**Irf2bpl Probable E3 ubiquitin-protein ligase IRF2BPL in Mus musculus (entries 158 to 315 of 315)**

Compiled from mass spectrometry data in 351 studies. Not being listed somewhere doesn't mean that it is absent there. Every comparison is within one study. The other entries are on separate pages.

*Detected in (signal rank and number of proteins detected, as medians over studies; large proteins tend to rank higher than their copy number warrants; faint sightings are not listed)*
  thalamus | #4700 of 8800 (1 study)
  activated B cells | #4600 of 7800 (2 studies, 4300 to 4900)
  gonadal white adipocytes | #4800 of 7600 (1 study)
  dorsal root ganglion | #5200 of 8800 (2 studies, 4900 to 5400)
  spinal cord macrophages | #5100 of 8400 (1 study)
  Hepa 1-6 cells | #5000 of 7800 (1 study)

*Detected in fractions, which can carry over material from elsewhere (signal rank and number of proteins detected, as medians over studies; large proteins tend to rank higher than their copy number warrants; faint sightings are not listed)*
  embryonic stem cells, nuclear extract | #280 of 3800 (1 study)
  TKE2 cells, extracellular vesicles | #190 of 1200 (1 study)
  epiblast stem cells, chromatin | #500 of 4000 (1 study)
  early differentiated embryonic stem cells, chromatin | #570 of 4200 (1 study)
  embryonic stem cells, chromatin | #560 of 3400 (5 studies, 330 to 930)
  C2C12 cells, cytoplasm | #1100 of 6900 (1 study)
  C2C12 cells, nucleus | #1000 of 5800 (1 study)
  embryonic stem cells, nucleus | #940 of 4900 (2 studies, 540 to 1300)
  pluripotent stem cells, chromatin | #1400 of 5600 (1 study)
  gonadal white adipocytes, culture medium | #1900 of 6900 (1 study)

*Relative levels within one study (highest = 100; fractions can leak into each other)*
  glomerular endothelial cells 100, podocytes 75, mesangial cells 32
  blastocyst 100, 8-cell embryo 50, morula 40, 4-cell embryo 10
  microglia 100, cultured microglia 40, BV-2 cells 40
  cerebellum 100, cerebral cortex 44, hippocampus 36
  small intestine 100, heart 64, skeletal muscle 50, large intestine 50, down to bone marrow 19
  fractions of neural stem cells: cytosol 100, whole 82, nucleus 31
  cerebellum 100, olfactory bulb 76, frontal cortex 61, hippocampus 59, down to striatum 48

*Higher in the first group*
  8-cell embryo vs 4-cell embryo — mouse oocytes and preimplantation embryos — 3.7x (n=3)
  blastocyst vs full-grown oocyte — blastocysts from C57BL/6J female x PWK/PhJ male mice, cultured in vitro from 8-cell embryos vs full-grown oocytes of C57BL/6J female mice — quantified only in Blastocyst (n=2)
  adenine-induced chronic kidney disease vs control diet, both vehicle-treated — tibial bone marrow of adult male C57BL/6JCrl mice — 1.6x (n=5)
  C. rodentium-attached vs non-attached cells, wild-type infection at 6 dpi — EpCAM+ colonic epithelial cells sorted from distal colon of C57BL/6 mice — 2x (n=3)
  C. rodentium-attached vs non-attached cells, CRM12 infection at 6 dpi — EpCAM+ colonic epithelial cells sorted from distal colon of C57BL/6 mice — 1.7x (n=3)
  heterozygous Chchd10 mutant knock-in vs wild type — heart tissue of mice — 1.3x (n=4)
  extracellular Kdo2-lipid A (1 ng/mL, 24 h) vs untreated — immortalized bone-marrow-derived macrophages from mice — 1.6x (n=3)
  Pam3CSK4 priming then transfected lipid IVa vs untreated — immortalized bone-marrow-derived macrophages from mice — 1.7x (n=3)
  Foxn1 overexpression vs GFP control, both in normoxia — cultured mouse keratinocytes co-cultured with dermal fibroblasts — 1.9x
  Foxn1 overexpression vs GFP control, both in hypoxia — cultured mouse keratinocytes co-cultured with dermal fibroblasts — 1.8x
  MC38 liver metastases vs intact liver — decellularized and ECM-enriched liver of C57BL/6 mice — 12x (n=4)
  hepatocyte-specific Atg7 knockout vs control — cytoplasmic fraction of livers from 3-month-old C57BL/6 mice — 1.6x
  low arginine vs normal arginine medium, both with GCN2iB — mouse MBEC4 brain microvascular endothelial cells — 1.6x (n=3)
  tirapazamine-resistant subline (kept in 5 µM tirapazamine) vs parental line — mouse MH22a hepatoma cells — 2.2x (n=3)
  CpG vs mock — MutuDC dendritic cell line from mouse — 7.3x (n=3)
  valinomycin with oleic acid vs valinomycin alone — mouse NIH-3T3 fibroblasts — quantified only in Valinomycin + oleic acid (n=3)
  cerulein-induced acute pancreatitis vs sham — pancreas of mice — 1.9x (n=6)

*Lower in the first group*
  Lactobacillus reuteri lysate vs untreated, day 2 of differentiation — 3T3-L1 adipocytes differentiated in culture — 1.5x (n=4)
  LPS + IL-4 stimulation vs naive — primary B cells from mouse lymph nodes, activated in culture — 2.4x (n=3)
  activated vs naive — primary B cells from mouse lymph nodes — 1.9x (n=3)
  LPS and IL-4 (24 h) vs naive — CD19+ B cells sorted from lymph nodes of adult C57BL/6 mice — 2.8x (n=3)
  anti-CD40 (40 h) vs naive — B cells purified from lymph nodes of adult C57BL/6 mice — 1.7x (n=3)
  anti-CD40 + IL-4 (40 h) vs naive — B cells purified from lymph nodes of adult C57BL/6 mice — 5.5x (n=3)
  anti-IgM (40 h) vs naive — B cells purified from lymph nodes of adult C57BL/6 mice — 1.9x (n=3)
  anti-IgM + anti-CD40 (40 h) vs naive — B cells purified from lymph nodes of adult C57BL/6 mice — 2.3x (n=3); this study has 2 more such comparisons
  mTOR inhibitor (5 days) vs normal E4.5 — single pre-implantation mouse embryos — 1.7x (n=4)
  4 weeks vs 1 week of age — brain of C57BL/6J mice — 1.5x (n=9)
  CD3/CD28 stimulation for 48 h vs not stimulated, Foxk1 knockout — CD8+ T cells from wild-type mice — 2.3x (n=4)
  CYLD-deficient vs wild-type, day 4 of reprogramming — mouse embryonic fibroblasts and early iPSC colonies during reprogramming with Yamanaka factors — 1.7x (n=3)
  day 3 vs day 0 of reprogramming, wild-type — mouse embryonic fibroblasts and early iPSC colonies during reprogramming with Yamanaka factors — 2x (n=3)
  day 3 vs day 0 of reprogramming, CYLD-deficient — mouse embryonic fibroblasts and early iPSC colonies during reprogramming with Yamanaka factors — 1.5x (n=3)
  48 h of epiblast-like cell induction vs untreated — mouse embryonic stem cells (E14TG2a) differentiated towards epiblast-like cells — 1.8x (n=4)
  72 h of epiblast-like cell induction vs untreated — mouse embryonic stem cells (E14TG2a) differentiated towards epiblast-like cells — 2x (n=4)
  epiblast-like stem cells (72 h) vs 2iL ground state — mouse E14Tg2a embryonic stem cells — 1.6x (n=3)
  2iL to serum/LIF for 3 days vs 2iL — mouse E14Tg2a embryonic stem cells — 1.7x (n=3)
  2iL to serum/LIF for 7 days vs 2iL — mouse E14Tg2a embryonic stem cells — 1.5x (n=3)
  48 h vs 0 h — mouse embryonic stem cell-derived gastruloids — 1.7x (n=3)
  72 h vs 0 h — mouse embryonic stem cell-derived gastruloids — 1.9x (n=3)
  96 h vs 0 h — mouse embryonic stem cell-derived gastruloids — 1.6x (n=3)
  120 h vs 0 h — mouse embryonic stem cell-derived gastruloids — 2x (n=3)
  4 weeks vs 1 week of age — kidney of C57BL/6J mice — 2x (n=10)
  Slc6a6 (TauT) knockout vs wild type — Lin-negative leukemia stem cells sorted from spleens of leukemic mice — 1.8x (n=5)
  HCC recurrence vs no recurrence — distant normal liver tissue of mice with hepatocellular carcinoma — 4.4x (n=7)
  IL-4 and IL-33 vs untreated — cultured primary mouse mast cells — 1.6x (n=4)
  IgE, IL-4 and IL-33 vs untreated — cultured primary mouse mast cells — 1.8x (n=4)
  24 h activation with anti-CD3/CD28 vs resting, young mice — naive CD4+ T cells purified from spleens of mice — 1.9x (n=3)
  24 h 2D culture of primary hepatocytes vs whole liver — primary hepatocytes isolated from liver of adult male C57BL/6NTac mice and 2D-cultured vs liver of adult male C57BL/6NTac mice — 2.2x (n=8)
  zygotene vs leptotene spermatocytes — sorted male germ cells from mouse testis — 1.8x (n=3)
  retinoic acid (36 h) vs untreated — in vitro cultured undifferentiated spermatogonia from mouse testis — 1.5x (n=3)

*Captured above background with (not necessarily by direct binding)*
  wild-type Emu enhancer bait vs Emu enhancer with reversed CORE sequence bait — DNA pull-downs from nuclear extracts of mouse 38B9 pre-B lymphoma cells — 4.3x (n=6)

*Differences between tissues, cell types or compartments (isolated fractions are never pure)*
  isolated brain endothelial cells vs full brain tissue — Mus musculus — 2.8x higher (n=4)
  cerebellum vs frontal cortex — Mus musculus — 1.5x higher (n=8)
  kidney vs liver, ZT4 — Mus musculus nuclear extract — 1.7x higher (n=3)
  kidney vs liver, ZT7 — Mus musculus nuclear extract — 2.4x higher (n=3)
  liver vs brain — Mus musculus — 1.7x lower (n=2)
  lung vs liver, ZT10 — Mus musculus nuclear extract — 2.5x higher (n=3)
  mesangial cells vs endothelial cells — Mus musculus — 3.1x lower (n=5)
  nucleus vs whole cell input — mouse neural stem cells — 2.6x lower (n=4)
  nucleus vs cytosol — mouse neural stem cells — 3.2x lower (n=4)
  thymus vs spleen — Mus musculus — 3.7x lower (n=3)

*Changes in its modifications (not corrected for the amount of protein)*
  S195 phosphorylation (Q8K3X4): chronic insulin vs untreated, both insulin-stimulated — mouse 3T3-L1 adipocytes differentiated in culture — 1.9x higher (n=4)
  S195 phosphorylation (Q8K3X4): dexamethasone vs untreated, both insulin-stimulated — mouse 3T3-L1 adipocytes differentiated in culture — 3.2x higher (n=4)
  S195 phosphorylation (Q8K3X4): dexamethasone vs untreated, both unstimulated — mouse 3T3-L1 adipocytes differentiated in culture — 3.3x higher (n=4)
  S195 phosphorylation (Q8K3X4): 72 h of epiblast-like cell induction vs untreated — mouse embryonic stem cells (E14TG2a) differentiated towards epiblast-like cells — 1.8x lower (n=4)
  S195 phosphorylation (Q8K3X4): 450 mOsm/l medium vs 350 mOsm/l control, both at 37 °C — quiescent primary lung fibroblasts from mice, grown to confluence in culture — 1.4x higher (n=2)
  S195 phosphorylation (Q8K3X4): Fgfr2 lacking exon 18 overexpression vs GFP — mouse NMuMG mammary epithelial cells stably expressing the indicated construct — 1.6x higher (n=4)
  S200 phosphorylation (Q8K3X4): dexamethasone vs untreated, both unstimulated — mouse 3T3-L1 adipocytes differentiated in culture — 6.4x higher (n=4)
  S204 phosphorylation (Q8K3X4): insulin (100 nM, 10 min) vs no insulin, in control cells — mouse 3T3-L1 adipocytes differentiated in culture — 4.1x lower (n=6)
  S204 phosphorylation (Q8K3X4): insulin (100 nM, 10 min) vs no insulin, in dexamethasone-treated cells — mouse 3T3-L1 adipocytes differentiated in culture — 3.8x lower (n=4)
  S204 phosphorylation (Q8K3X4): insulin (100 nM, 10 min) vs no insulin, in TNF-treated cells — mouse 3T3-L1 adipocytes differentiated in culture — 3.5x lower (n=4)
  S204 phosphorylation (Q8K3X4): insulin (100 nM, 10 min) vs no insulin, in MPQ-treated cells — mouse 3T3-L1 adipocytes differentiated in culture — 3.1x lower (n=4)
  S204 phosphorylation (Q8K3X4): chronic insulin vs untreated, both insulin-stimulated — mouse 3T3-L1 adipocytes differentiated in culture — 4.1x higher (n=4)
  S313 phosphorylation (Q8K3X4): dexamethasone vs untreated, both insulin-stimulated — mouse 3T3-L1 adipocytes differentiated in culture — 3.6x higher (n=4)
  S313 phosphorylation (Q8K3X4): dexamethasone vs untreated, both unstimulated — mouse 3T3-L1 adipocytes differentiated in culture — 3.4x higher (n=4)
  S313 phosphorylation (Q8K3X4): Ybx1 shRNA knockdown vs non-targeting shRNA — mouse Ba/F3 pro-B cells expressing JAK2 V617F — quantified only in shNT control (n=4)
  S313 phosphorylation (Q8K3X4): pilocarpine-induced status epilepticus vs mock treatment, both 24 h after, diazepam given to both — hippocampus of adult male C57BL/6N mice — 1.3x higher (n=4)
  S313 phosphorylation (Q8K3X4): 32 °C vs 37 °C, both in 350 mOsm/l medium — quiescent primary lung fibroblasts from mice, grown to confluence in culture — 2x lower (n=2)
  S313 phosphorylation (Q8K3X4): Fgfr2 lacking exon 18 overexpression vs GFP — mouse NMuMG mammary epithelial cells stably expressing the indicated construct — 1.6x higher (n=4)
  S313 phosphorylation (Q8K3X4): Fgfr2 lacking exon 18 vs full-length Fgfr2 — mouse NMuMG mammary epithelial cells stably expressing the indicated construct — 1.5x higher (n=4)
  S315 phosphorylation (Q8K3X4): dexamethasone vs untreated, both insulin-stimulated — mouse 3T3-L1 adipocytes differentiated in culture — 3.5x higher (n=4)
  S315 phosphorylation (Q8K3X4): dexamethasone vs untreated, both unstimulated — mouse 3T3-L1 adipocytes differentiated in culture — 3.4x higher (n=4)
  S526 phosphorylation (Q8K3X4): chronic insulin vs untreated, both insulin-stimulated — mouse 3T3-L1 adipocytes differentiated in culture — 1.9x higher (n=4)
  S526 phosphorylation (Q8K3X4): dexamethasone vs untreated, both insulin-stimulated — mouse 3T3-L1 adipocytes differentiated in culture — 3.7x higher (n=4)
  S526 phosphorylation (Q8K3X4): dexamethasone vs untreated, both unstimulated — mouse 3T3-L1 adipocytes differentiated in culture — 3.7x higher (n=4)
  S526 phosphorylation (Q8K3X4): pilocarpine-induced status epilepticus vs mock treatment, both 24 h after, diazepam given to both — hippocampus of adult male C57BL/6N mice — 1.3x higher (n=4)
  S526 phosphorylation (Q8K3X4): 450 mOsm/l medium vs 350 mOsm/l control, both at 37 °C — quiescent primary lung fibroblasts from mice, grown to confluence in culture — 1.4x higher (n=2)
  S526 phosphorylation (Q8K3X4): day 3 vs day 1 after plating, wild-type Erk1 — mouse NIH3T3 cell clones stably expressing human Erk1 — 2.1x higher (n=3)
  S618 phosphorylation (Q8K3X4): 450 mOsm/l medium vs 350 mOsm/l control, both at 37 °C — quiescent primary lung fibroblasts from mice, grown to confluence in culture — 1.5x higher (n=2)
  S636 phosphorylation (Q8K3X4): dexamethasone vs untreated, both insulin-stimulated — mouse 3T3-L1 adipocytes differentiated in culture — 2x higher (n=4)
  S636 phosphorylation (Q8K3X4): dexamethasone vs untreated, both unstimulated — mouse 3T3-L1 adipocytes differentiated in culture — 3x higher (n=4)
  S636 phosphorylation (Q8K3X4): JAK2 V617F vs wild-type JAK2, both untreated — mouse Ba/F3 pro-B cells expressing JAK2 — 1.6x higher (n=4)
  S636 phosphorylation (Q8K3X4): quizartinib (24 h) vs untreated — mouse Ba/F3 cells expressing FLT3-ITD with the insertion in the tyrosine kinase domain — 4.6x lower (n=4)
  S636 phosphorylation (Q8K3X4): 4OHT induction of cRAF-ErT2 (2 h) vs non-induced, both with DMSO — Erk1-knockout, Erk2-null mouse embryonic stem cells expressing analogue-sensitive Erk2 Q103A and inducible cRAF-ErT2 — 1.6x higher (n=3)
  S636 phosphorylation (Q8K3X4): 1-NM-PP1 vs DMSO pretreatment, both with 4OHT induction — Erk1-knockout, Erk2-null mouse embryonic stem cells expressing analogue-sensitive Erk2 Q103A and inducible cRAF-ErT2 — 1.7x lower (n=3)
  S636 phosphorylation (Q8K3X4): pilocarpine-induced status epilepticus vs mock treatment, both 24 h after, diazepam given to both — hippocampus of adult male C57BL/6N mice — 1.5x higher (n=4)
  S636 phosphorylation (Q8K3X4): day 3 vs day 1 after plating, wild-type Erk1 — mouse NIH3T3 cell clones stably expressing human Erk1 — 2.7x higher (n=3)
  S636 phosphorylation (Q8K3X4): Fgfr2 lacking exon 18 overexpression vs GFP — mouse NMuMG mammary epithelial cells stably expressing the indicated construct — 1.5x higher (n=4)
  S637 phosphorylation (Q8K3X4): 4OHT induction of cRAF-ErT2 (2 h) vs non-induced, both with DMSO — Erk1-knockout, Erk2-null mouse embryonic stem cells expressing analogue-sensitive Erk2 Q103A and inducible cRAF-ErT2 — 1.6x higher (n=3)
  S637 phosphorylation (Q8K3X4): 1-NM-PP1 vs DMSO pretreatment, both with 4OHT induction — Erk1-knockout, Erk2-null mouse embryonic stem cells expressing analogue-sensitive Erk2 Q103A and inducible cRAF-ErT2 — 1.7x lower (n=3)
  S637 phosphorylation (Q8K3X4): ErbB2 knock-in with ERRα knockout vs wild type — hearts of 15-week-old male FVB mice — quantified only in KI:KO (n=5)
  S637 phosphorylation (Q8K3X4): day 3 vs day 1 after plating, Erk1 R84H — mouse NIH3T3 cell clones stably expressing human Erk1 — 3.2x higher (n=3)
  S638 phosphorylation (Q8K3X4): dexamethasone vs untreated, both insulin-stimulated — mouse 3T3-L1 adipocytes differentiated in culture — 3x higher (n=4)
  S638 phosphorylation (Q8K3X4): dexamethasone vs untreated, both unstimulated — mouse 3T3-L1 adipocytes differentiated in culture — 3.6x higher (n=4)
  S638 phosphorylation (Q8K3X4): ruxolitinib and EPO vs EPO alone, wild-type JAK2 — mouse Ba/F3 pro-B cells expressing JAK2 — 1.9x higher (n=4)
  S638 phosphorylation (Q8K3X4): HBSS starvation (1 h) vs fed DMEM, in ULK1-re-expressing cells — ULK1/ULK2 double knockout mouse embryonic fibroblasts — 1.8x higher (n=5)
  S638 phosphorylation (Q8K3X4): AgRP neuron-activating transgene vs control genotype, both with intact Npy, 4 h stimulation — liver of mice — 1.9x lower (n=6)
  S641 phosphorylation (Q8K3X4): insulin (100 nM, 10 min) vs no insulin, in control cells — mouse 3T3-L1 adipocytes differentiated in culture — 1.6x higher (n=6)
  S641 phosphorylation (Q8K3X4): insulin (100 nM, 10 min) vs no insulin, in dexamethasone-treated cells — mouse 3T3-L1 adipocytes differentiated in culture — 1.6x higher (n=4)
  S641 phosphorylation (Q8K3X4): insulin (100 nM, 10 min) vs no insulin, in MPQ-treated cells — mouse 3T3-L1 adipocytes differentiated in culture — 1.8x higher (n=4)
  S641 phosphorylation (Q8K3X4): dexamethasone vs untreated, both insulin-stimulated — mouse 3T3-L1 adipocytes differentiated in culture — 4.1x higher (n=4); this study has 2 more such comparisons
  S641 phosphorylation (Q8K3X4): 450 mOsm/l medium vs 350 mOsm/l control, both at 37 °C — quiescent primary lung fibroblasts from mice, grown to confluence in culture — 1.4x higher (n=2)
  S641 phosphorylation (Q8K3X4): 32 °C vs 37 °C, both in 350 mOsm/l medium — quiescent primary lung fibroblasts from mice, grown to confluence in culture — 1.6x lower (n=2)
  S641 phosphorylation (Q8K3X4): p38a deletion (4-hydroxytamoxifen) vs ethanol vehicle — mouse mammary tumour cells with a conditional p38a (Mapk14) allele, SILAC-labelled cultures, phosphopeptide-enriched — 1.6x higher (n=7)
  S644 phosphorylation (Q8K3X4): 4OHT induction of cRAF-ErT2 (2 h) vs non-induced, both with DMSO — Erk1-knockout, Erk2-null mouse embryonic stem cells expressing analogue-sensitive Erk2 Q103A and inducible cRAF-ErT2 — 2.8x higher (n=3)
  S644 phosphorylation (Q8K3X4): 1-NM-PP1 vs DMSO pretreatment, both with 4OHT induction — Erk1-knockout, Erk2-null mouse embryonic stem cells expressing analogue-sensitive Erk2 Q103A and inducible cRAF-ErT2 — 2.7x lower (n=3)
  S69 phosphorylation (Q8K3X4): insulin stimulation vs no insulin, both untreated — 3T3-L1 adipocytes differentiated in culture from fibroblasts — 1.7x higher (n=4)
  S69 phosphorylation (Q8K3X4): insulin (100 nM, 10 min) vs no insulin, in dexamethasone-treated cells — mouse 3T3-L1 adipocytes differentiated in culture — 1.5x higher (n=4)
  S69 phosphorylation (Q8K3X4): dexamethasone vs untreated, both insulin-stimulated — mouse 3T3-L1 adipocytes differentiated in culture — 4.9x higher (n=4)
  S69 phosphorylation (Q8K3X4): dexamethasone vs untreated, both unstimulated — mouse 3T3-L1 adipocytes differentiated in culture — 4.5x higher (n=4)
  S69 phosphorylation (Q8K3X4): ruxolitinib and EPO vs EPO alone, wild-type JAK2 — mouse Ba/F3 pro-B cells expressing JAK2 — 3.1x lower (n=4)
  S69 phosphorylation (Q8K3X4): Ybx1 shRNA knockdown vs non-targeting shRNA — mouse Ba/F3 pro-B cells expressing JAK2 V617F — 1.6x lower (n=4)
  S69 phosphorylation (Q8K3X4): 5 min of epiblast-like cell induction vs untreated — mouse embryonic stem cells (E14TG2a) differentiated towards epiblast-like cells — 7.1x higher (n=4)
  S69 phosphorylation (Q8K3X4): 30 min of epiblast-like cell induction vs untreated — mouse embryonic stem cells (E14TG2a) differentiated towards epiblast-like cells — 10x higher (n=4)
  S69 phosphorylation (Q8K3X4): 1 h of epiblast-like cell induction vs untreated — mouse embryonic stem cells (E14TG2a) differentiated towards epiblast-like cells — 7.2x higher (n=4)
  S69 phosphorylation (Q8K3X4): 4OHT induction of cRAF-ErT2 (2 h) vs non-induced, both with DMSO — Erk1-knockout, Erk2-null mouse embryonic stem cells expressing analogue-sensitive Erk2 Q103A and inducible cRAF-ErT2 — 2.6x higher (n=3)
  S69 phosphorylation (Q8K3X4): 1-NM-PP1 vs DMSO pretreatment, both with 4OHT induction — Erk1-knockout, Erk2-null mouse embryonic stem cells expressing analogue-sensitive Erk2 Q103A and inducible cRAF-ErT2 — 3x lower (n=3)
  S69 phosphorylation (Q8K3X4): 450 mOsm/l medium vs 350 mOsm/l control, both at 37 °C — quiescent primary lung fibroblasts from mice, grown to confluence in culture — 1.4x higher (n=2)
  S69 phosphorylation (Q8K3X4): 32 °C vs 37 °C, both in 350 mOsm/l medium — quiescent primary lung fibroblasts from mice, grown to confluence in culture — 1.4x lower (n=2)
  S69 phosphorylation (Q8K3X4): day 3 vs day 1 after plating, Erk1 R84H — mouse NIH3T3 cell clones stably expressing human Erk1 — 6.5x lower (n=3)
  S69 phosphorylation (Q8K3X4): BVD-523 vs no inhibitor, Erk1 R84S, day 3 — mouse NIH3T3 cell clones stably expressing human Erk1 — 11x lower (n=3)
  T203 phosphorylation (Q8K3X4): insulin (100 nM, 10 min) vs no insulin, in control cells — mouse 3T3-L1 adipocytes differentiated in culture — 4.1x lower (n=6)
  T203 phosphorylation (Q8K3X4): insulin (100 nM, 10 min) vs no insulin, in dexamethasone-treated cells — mouse 3T3-L1 adipocytes differentiated in culture — 3.8x lower (n=4)
  T203 phosphorylation (Q8K3X4): insulin (100 nM, 10 min) vs no insulin, in TNF-treated cells — mouse 3T3-L1 adipocytes differentiated in culture — 3.5x lower (n=4)
  T203 phosphorylation (Q8K3X4): insulin (100 nM, 10 min) vs no insulin, in MPQ-treated cells — mouse 3T3-L1 adipocytes differentiated in culture — 3.1x lower (n=4)
  T203 phosphorylation (Q8K3X4): chronic insulin vs untreated, both insulin-stimulated — mouse 3T3-L1 adipocytes differentiated in culture — 4x higher (n=4)